Title: Small molecules in Salmonella enterica cells grown in MOPS-glucose minimal medium (positive-mode LC-MS)

Salmonella enterica was grown overnight in rich LB broth, then diluted into MOPS-glucose minimal medium and grown aerobically at 37 °C for 4 h before cells were pelleted and extracted with cold methanol, acetonitrile and water. Extracts were analysed by reversed-phase LC-MS in positive ion mode, which favours amino acids, nucleobases, amines and similar basic compounds. These cells are the untreated baseline for an oxidative-stress experiment.

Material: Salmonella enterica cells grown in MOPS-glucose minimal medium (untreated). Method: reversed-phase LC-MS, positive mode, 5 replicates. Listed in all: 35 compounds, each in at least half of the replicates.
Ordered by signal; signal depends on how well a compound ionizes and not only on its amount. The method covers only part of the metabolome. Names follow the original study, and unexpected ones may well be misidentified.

rank	compound
1	Valine
2	Glucosamine
3	N-Formylkynurenine
4	Hypoxanthine
5	Proline
6	Glutamine
7	Putrescine
8	Leucine or Isoleucine
9	Phenylalanine
10	Tyrosine
11	FMN
12	Spermidine
13	Methionine
14	Threonine
15	Nicotinamide
16	Arginine
17	Tryptophan
18	Adenine
19	Citrulline
20	Adenosine
21	Pyridoxamine 5'-phosphate
22	Lysine
23	Xanthine
24	Inosine
25	Serine
26	cAMP
27	Choline
28	Glycine
29	N-Acetylornithine
30	Cytosine
31	5-Hydroxyisouric acid
32	Argininosuccinic acid
33	Carnitine
34	Methionine sulfoxide
35	Asparagine

Amino acids, purine bases and the polyamines putrescine and spermidine make up much of the list; the polyamines come from arginine and ornithine decarboxylation. Peak areas depend strongly on how well each compound ionizes, so ranks between different compounds are only a rough guide to their relative amounts.